PF3D7_0210700, Syntaxin, Qa-SNARE family, Plasmodium falciparum

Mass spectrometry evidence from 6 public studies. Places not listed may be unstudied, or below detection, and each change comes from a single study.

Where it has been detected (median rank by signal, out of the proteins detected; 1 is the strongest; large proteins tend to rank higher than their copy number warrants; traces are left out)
cultured cells (Plasmodium falciparum with Homo sapiens); #350 of 2500 (1 study)
gametocytes; #1300 of 4300 (1 study)
stage V gametocytes; #1000 of 2300 (1 study)
cultured cells; #1800 of 3800 (2 studies, 1600 to 1900)
asexual blood stage (Plasmodium falciparum with Homo sapiens); #3100 of 5900 (1 study)

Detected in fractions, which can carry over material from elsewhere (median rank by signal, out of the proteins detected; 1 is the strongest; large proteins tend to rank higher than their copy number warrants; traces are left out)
gametocytes, 25-35% sucrose fraction; #120 of 1600 (1 study)
gametocytes, 35-45% sucrose fraction; #400 of 1700 (1 study)